**Oryza sativa Os02g0197600 (Chlorophyll a-b binding protein, chloroplastic)**

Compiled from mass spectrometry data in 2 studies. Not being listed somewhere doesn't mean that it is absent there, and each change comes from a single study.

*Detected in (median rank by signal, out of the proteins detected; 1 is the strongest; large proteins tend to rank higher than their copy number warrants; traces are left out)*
* leaf (Oryza sativa with Schizotetranychus oryzae) — no. 21 of 510 (1 study)
* shoot (Oryza sativa with Rhizoctonia solani) — no. 260 of 4300 (1 study)
* shoot — no. 260 of 4300 (1 study)

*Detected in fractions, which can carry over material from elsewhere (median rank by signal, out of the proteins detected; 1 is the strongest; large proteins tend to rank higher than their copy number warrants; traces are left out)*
* shoot, extracellular vesicles (Oryza sativa with Rhizoctonia solani) — no. 58 of 3300 (1 study)
* shoot, extracellular vesicles — no. 99 of 3900 (1 study)